# Uprt – Uracil phosphoribosyltransferase homolog, Mus musculus

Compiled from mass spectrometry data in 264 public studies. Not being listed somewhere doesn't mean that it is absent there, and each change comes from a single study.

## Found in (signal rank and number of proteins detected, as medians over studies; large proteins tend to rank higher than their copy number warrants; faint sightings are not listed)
* pancreatic cancer cells	no. 640 of 7100 (1 study)
* fetal liver HSPCs	no. 950 of 3800 (1 study)
* cancer-associated fibroblasts	no. 1300 of 5500 (1 study)
* podocytes	no. 1500 of 7400 (1 study)
* renal proximal tubule cells	no. 930 of 2000 (1 study)
* midbrain	no. 1600 of 5100 (1 study)
* MIN6 cells	no. 2000 of 8300 (1 study)
* glomeruli	no. 2400 of 9700 (1 study)
* Hoxb8-derived macrophages	no. 1900 of 5100 (2 studies, 1700 to 2000)
* lung tumor	no. 2000 of 5500 (1 study)
* small cell lung cancer cells	no. 2100 of 5700 (1 study)
* hepatoma cells	no. 2600 of 8600 (1 study)
* dentate gyrus	no. 2000 of 4700 (1 study)
* cortical astrocytes	no. 2400 of 6500 (1 study)
* pancreatic islets	no. 2500 of 7200 (4 studies, 850 to 3300)
* N9 microglia	no. 2400 of 6300 (1 study)
* LM3 cells	no. 2300 of 5800 (1 study)
* GT1-7 cells	no. 1800 of 3700 (1 study)
* AML12 cells	no. 2300 of 5600 (2 studies, 2000 to 2600)
* iKras PDAC cells	no. 2200 of 5100 (1 study)
* reprogrammed hepatocytes	no. 1900 of 3800 (1 study)
* dorsal root ganglion	no. 3000 of 8800 (2 studies, 2500 to 3400)
* colon epithelial cells	no. 2700 of 6800 (3 studies, 2100 to 4100)
* bone marrow-derived macrophages	no. 2600 of 6200 (8 studies, middle half 2300 to 2800)
* BMA3.1A7 cells	no. 2500 of 5500 (1 study)
* RAW264.7 cells	no. 2400 of 5300 (3 studies, 2300 to 2900)
* striatum	no. 2700 of 6500 (5 studies, 1800 to 5400)
* Pfa1 cells	no. 2200 of 4100 (1 study)
* small intestine	no. 2800 of 6900 (1 study)
* brain endothelial cells	no. 2900 of 7200 (1 study)
* B16-F10 cells	no. 3000 of 7400 (1 study)
* jejunum	no. 3100 of 7600 (2 studies, 1900 to 4300)
* glomerulus	no. 2800 of 6300 (3 studies, 2700 to 3500)
* immortalized bone marrow-derived macrophages	no. 2800 of 6300 (1 study)
* kidney glomerulus	no. 3300 of 8800 (1 study)
* cultured microglia	no. 3100 of 7000 (1 study)
* forebrain excitatory neurons	no. 2500 of 4700 (1 study)
* lung adenocarcinoma cells	no. 2800 of 5500 (1 study)
* colon	no. 3500 of 8800 (3 studies, 3300 to 4200)
* IMG microglial cells	no. 3300 of 7700 (2 studies)
* corpus callosum	no. 2700 of 5100 (2 studies, 2500 to 2900)
* retina	no. 2900 of 5800 (7 studies, 2300 to 3600)
* calvarial osteoblasts	no. 2600 of 4800 (1 study)
* activated B cells	no. 3400 of 7800 (2 studies, 3300 to 3400)
* quadriceps muscle	no. 2200 of 3100 (1 study)
* primary neurons	no. 3800 of 9200 (1 study)
* bEnd.3 cells	no. 2900 of 5300 (2 studies, 2300 to 3500)
* Hepa 1-6 cells	no. 3100 of 6100 (2 studies, 2900 to 3400)
* CD8+ T cells	no. 3300 of 6800 (10 studies, middle half 2900 to 3900)
* Paneth cells	no. 2700 of 4600 (1 study)
* ML-1 cells	no. 3400 of 7000 (1 study)
* mIMCD3 cells	no. 3000 of 5500 (1 study)
* C2C12 cells	no. 3100 of 6100 (2 studies, 3100 to 3200)
* peritoneal mast cells	no. 2800 of 4700 (1 study)
* Paneth cells (Mus musculus with Salmonella enterica)	no. 2700 of 4600 (1 study)
* epididymal white adipose tissue	no. 3400 of 6700 (2 studies, 2900 to 3800)
* sciatic nerve	no. 3400 of 6700 (4 studies, 2500 to 4500)
* spleen B cells	no. 3200 of 5900 (2 studies, 2900 to 3400)
* macrophages	no. 3100 of 5500 (2 studies, 2700 to 3400)
* hypothalamus	no. 3400 of 6700 (4 studies, 2900 to 4000)
* primary myoblasts	no. 3200 of 6000 (1 study)
* spleen	no. 3800 of 8200 (6 studies, 2900 to 5500)
* lung fibroblasts	no. 3500 of 7100 (1 study)
* dentate gyrus granule cell layer	no. 2600 of 3700 (1 study)
* embryonic fibroblasts	no. 3400 of 6800 (12 studies, middle half 2500 to 4100)
* BV-2 cells	no. 3500 of 7100 (2 studies, 3300 to 3800)
* NIH-3T3 cells	no. 3000 of 5300 (6 studies, 2600 to 4000)
* gonadal white adipocytes	no. 3700 of 7600 (1 study)
* peritoneal exudate cells	no. 2900 of 4700 (1 study)
* microglia	no. 3600 of 7000 (5 studies, 2900 to 5100)
* peritoneal macrophages	no. 3500 of 6800 (1 study)
* gonadal adipose tissue	no. 3400 of 6400 (1 study)
* hematopoietic progenitor cells	no. 3500 of 6600 (1 study)
* muscle stem cells	no. 3600 of 6900 (1 study)
* intestinal epithelial cells	no. 3700 of 7300 (1 study)
* naive CD4+ T cells	no. 3000 of 4500 (1 study)
* colon epithelium (Mus musculus with Citrobacter rodentium)	no. 3500 of 6300 (1 study)
* soleus muscle	no. 3100 of 5000 (3 studies, 1900 to 3400)
* hippocampus	no. 3600 of 6500 (13 studies, middle half 2800 to 4100)
* T cells	no. 3400 of 5700 (2 studies, 2200 to 4600)
* cecum	no. 2900 of 4200 (1 study)
* J774A.1 cells	no. 3400 of 5900 (1 study)
* CD4+ T cells	no. 3800 of 7200 (4 studies, 2500 to 4500)
* preosteoclasts	no. 3400 of 5600 (1 study)
* activated CD4+ T cells	no. 3000 of 4400 (1 study)
* marginal zone B cells	no. 3200 of 4900 (1 study)
* splenic marginal zone B cells	no. 3200 of 4900 (1 study)
* cortical neurons	no. 3800 of 6900 (3 studies, 3000 to 5200)
* B cells	no. 3700 of 6800 (2 studies, 2800 to 4700)
* skeletal muscle	no. 4000 of 7500 (2 studies, 3700 to 4300)
* heart	no. 3400 of 5500 (2 studies, 3200 to 3600)
* NSC-34 cells	no. 3700 of 6300 (1 study)
* intestine	no. 4000 of 7600 (3 studies, 2800 to 4200)
* cerebellum	no. 3800 of 6700 (4 studies, 2900 to 4600)
* blood progenitor cells	no. 4200 of 8300 (1 study)
* brown adipose tissue	no. 3400 of 5300 (1 study)
* subcutaneous white adipose tissue	no. 3700 of 6100 (3 studies, 3300 to 3700)
* prefrontal cortex	no. 3600 of 5700 (2 studies, 3400 to 3800)
* liver	no. 4100 of 7400 (13 studies, middle half 3700 to 4800)
* thalamus	no. 4500 of 8800 (1 study)
* kidney	no. 3900 of 6700 (11 studies, middle half 3500 to 4800)
* brain	no. 3900 of 6700 (20 studies, middle half 2900 to 4300)
* AML cells	no. 3600 of 5600 (1 study)
* large intestine	no. 4100 of 7300 (1 study)
* Th2 cells	no. 4100 of 7100 (1 study)
* cortex	no. 4000 of 6700 (1 study)
* thoracic aorta	no. 4300 of 7900 (1 study)
* lung	no. 4200 of 7400 (8 studies, middle half 3400 to 4700)
* pancreatic epithelial cells	no. 3600 of 5400 (1 study)
* fibroblasts	no. 3900 of 6400 (2 studies, 3100 to 4800)
* left atrium	no. 3700 of 5500 (1 study)
* blood myeloid cells	no. 3900 of 6000 (1 study)
* forebrain	no. 4400 of 7600 (1 study)
* diaphragm	no. 3900 of 6100 (1 study)
* neuroblastoma tumor	no. 4600 of 8200 (2 studies, 3600 to 5600)
* tenocytes	no. 4000 of 6200 (1 study)
* nucleus accumbens	no. 3700 of 5400 (1 study)
* cytotoxic T cells	no. 4200 of 6700 (4 studies, 4000 to 4300)
* embryonic stem cells	no. 3800 of 5600 (1 study)
* astrocytes	no. 4200 of 6800 (2 studies, 3900 to 4600)
* splenic red pulp macrophages	no. 4100 of 6400 (1 study)
* pancreas	no. 4500 of 7400 (2 studies, 4200 to 4700)
* Ba/F3 cells	no. 4000 of 5700 (1 study)
* stomach	no. 4500 of 7400 (2 studies, 4400 to 4600)
* E0771 cells	no. 4100 of 6000 (1 study)
* kidney tubules	no. 4300 of 6600 (1 study)
* cerebral cortex	no. 4500 of 7000 (4 studies, 2400 to 5200)
* thymus	no. 4800 of 7900 (2 studies, 4300 to 5300)
* Neuro-2a cells	no. 4600 of 7200 (2 studies, 4100 to 5200)
* spinal cord macrophages	no. 5000 of 8400 (1 study)
* spinal cord stem cell cultures	no. 5200 of 7700 (1 study)
* hippocampal neurons	no. 5400 of 8000 (1 study)
* visceral adipose tissue	no. 5700 of 8700 (1 study)
* subcutaneous adipose tissue	no. 5900 of 8700 (1 study)

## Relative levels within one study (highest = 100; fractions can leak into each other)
* brain 100, kidney 73, liver 58
* dorsal root ganglion 100, dorsal spinal cord 73, sciatic nerve 63, paw skin 30

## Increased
* LPS (24 h) vs untreated, wild type, in bone marrow-derived macrophages from mice: 9.8× (n=3)
* Dot1l knockout vs wild type, in mouse CD8 T cells activated and expanded in culture for 8 days: 1.6× (n=4)
* C. rodentium-attached vs non-attached cells, wild-type infection at 6 dpi, in EpCAM+ colonic epithelial cells sorted from distal colon of C57BL/6 mice: 1.4× (n=3)
* Usp30 knockout vs wild type, both restimulated with anti-CD3 for 4.5 h plus cycloheximide, in in vitro activated cytotoxic T lymphocytes from mouse, maintained in IL-2: 1.5× (n=4)
* liver-specific Uox knockout vs control, in kidney of mice with hepatocyte-specific Uox deletion and control mice: 1.5× (n=6)
* ethanol vs untreated, in Bbs4 knockout cells, in mouse kidney medullary (KM) cells: 2.1× (n=3)
* liver-specific Lonp1 knockout vs wild type, in liver of mice: 2× (n=3)
* hepatocyte-specific Atg7 knockout vs control, in cytoplasmic fraction of livers from 3-month-old C57BL/6 mice: 6.1×
* IgE, IL-4 and IL-33 vs untreated, in cultured primary mouse mast cells: 1.8× (n=4)
* tirapazamine-resistant subline (kept in 5 µM tirapazamine) vs parental line, in mouse MH22a hepatoma cells: 1.6× (n=3)
* 4 weeks vs 1 week of age, in spleen of C57BL/6J mice: 1.6× (n=10)

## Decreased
* LPS + IL-4 stimulation vs naive, in primary B cells from mouse lymph nodes, activated in culture: 1.7× (n=3)
* anti-CD40 + IL-4 (40 h) vs naive, in B cells purified from lymph nodes of adult C57BL/6 mice: 2.4× (n=3)
* anti-IgM (40 h) vs naive, in B cells purified from lymph nodes of adult C57BL/6 mice: 2× (n=3)
* anti-IgM + anti-CD40 (40 h) vs naive, in B cells purified from lymph nodes of adult C57BL/6 mice: 2.5× (n=3)
* anti-IgM + anti-CD40 + IL-4 (40 h) vs naive, in B cells purified from lymph nodes of adult C57BL/6 mice: 1.8× (n=3)
* anti-IgM + IL-4 (40 h) vs naive, in B cells purified from lymph nodes of adult C57BL/6 mice: 2.1× (n=3)
* Igf2 GGCT motif deletion vs wild type, in C2C12 mouse myoblast cell lysates: 1.5×
* Ant2 knockout vs wild type, in CD8 T cells from spleen of mice: quantified only in Wild type (n=5)
* CYLD-deficient vs wild-type, day 4 of reprogramming, in mouse embryonic fibroblasts and early iPSC colonies during reprogramming with Yamanaka factors: 1.6× (n=3)
* Lonp1 siRNA knockdown (48 h) vs non-targeting siRNA, in immortalized mouse embryonic fibroblasts: quantified only in control (n=3)
* osmotic stress (sucrose 450 mosm/L, 24 h) vs control medium, both mock transfected, in mouse embryonic fibroblast (MEF) cells: 2.6× (n=5)
* osmotic stress (sucrose 450 mosm/L, 24 h) vs control medium, both Bpgm knockdown, in mouse embryonic fibroblast (MEF) cells: 1.8× (n=5)
* Ndufs4 knockout vs non-targeting control, in allograft tumors of mouse melanoma cells grown in C57BL/6 mice: 2.4× (n=4)
* valinomycin with oleic acid vs valinomycin alone, in mouse NIH-3T3 fibroblasts: quantified only in Valinomycin (n=3)

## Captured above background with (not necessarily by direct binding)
* anti-MYT1L pull-down vs IgG control, in wild-type mice, in immunoprecipitates from brain hemispheres of newborn (P0) mice: quantified only in WT MYT1L IP (n=3)
* anti-MYT1L pull-down vs IgG control, in heterozygous Myt1l mutant mice, in immunoprecipitates from brain hemispheres of newborn (P0) mice: quantified only in HET MYT1L IP (n=3)
* Advillin-Cre TurboID vs Cre-negative control, both given biotin water, in streptavidin pull-downs from L3-L5 dorsal root ganglia of adult mice fed biotin water: 4.6× (n=8)

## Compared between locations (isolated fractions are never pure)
* MoVes vs large EVs, in extracellular vesicles from mouse 4T1 breast cancer cells: 6.3× lower (n=3)
* kidney vs brain, in Mus musculus: 1.4× lower (n=2)
* kidney vs liver, ZT4, in Mus musculus nuclear extract: 2.6× higher (n=3)
* liver vs brain, in Mus musculus: 1.8× lower (n=2)
* podocytes vs endothelial cells, in Mus musculus: 1.9× higher (n=5)

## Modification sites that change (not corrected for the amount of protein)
* S23 and/or S25 phosphorylation (B1AVZ0): chronic insulin vs untreated, both insulin-stimulated, in mouse 3T3-L1 adipocytes differentiated in culture: 1.5× higher (n=4)
* S25 phosphorylation (B1AVZ0): JAK2 V617F vs wild-type JAK2, both untreated, in mouse Ba/F3 pro-B cells expressing JAK2: 1.8× higher (n=4)